**LOC100283865, Peroxidase, Zea mays**

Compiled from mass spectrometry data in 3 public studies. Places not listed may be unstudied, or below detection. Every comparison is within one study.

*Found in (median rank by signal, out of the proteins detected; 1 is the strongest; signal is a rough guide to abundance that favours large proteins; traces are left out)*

leaf	no. 200 of 1700 (1 study)

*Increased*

leaves of popcorn inbred line P2 (high nitrogen use efficiency) at V6 stage | low nitrogen (10% N) vs high nitrogen (100% N) | 2.1-fold (n=3)

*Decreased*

leaves of drought-sensitive popcorn inbred line L61 (Zea mays var. everta) | water stress vs well-watered | 2.4-fold (n=3)
roots of maize seedlings (var. Dekalb 7815) grown in CaCl2 solution | Herbaspirillum seropedicae HRC54 inoculation vs uninoculated | quantified only in control (n=3)